Title: Stfa2 – Stefin A2 in Rattus norvegicus

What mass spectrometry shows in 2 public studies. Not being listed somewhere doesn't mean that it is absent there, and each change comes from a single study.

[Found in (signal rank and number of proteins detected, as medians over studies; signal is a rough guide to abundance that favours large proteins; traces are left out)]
skin: no. 110 of 780 (1 study)

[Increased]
3 h after oleic acid vs before treatment — lung tissue of rats — 6.1× (n=3)
6 h after oleic acid vs before treatment — lung tissue of rats — 6.1× (n=3)